PE 16:1_18:0

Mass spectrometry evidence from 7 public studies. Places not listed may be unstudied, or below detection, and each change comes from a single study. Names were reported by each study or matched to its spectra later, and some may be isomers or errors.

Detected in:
- right ventricle (Ovis aries); 2 studies
- tongue (Homo sapiens); 1 study
- MDA-MB-231 cells (Homo sapiens); 1 study
- Hep3B cells (Homo sapiens); 1 study
- intestinal organoids (Mus musculus); 1 study
- KPC cells (Mus musculus); 1 study
- tumor allograft (Mus musculus); 1 study